Tspyl4, TSPY-like 4, Rattus norvegicus

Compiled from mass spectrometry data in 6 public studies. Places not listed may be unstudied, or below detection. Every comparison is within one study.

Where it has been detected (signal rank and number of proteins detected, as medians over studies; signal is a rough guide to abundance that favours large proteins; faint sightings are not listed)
• frontal cortex — rank 3600 of 5800 (2 studies, 2800 to 4500)
• hippocampus — rank 5100 of 8500 (2 studies, 5000 to 5200)
• spinal cord — rank 4900 of 7100 (1 study)
• INS-1E cells — rank 6500 of 10000 (1 study)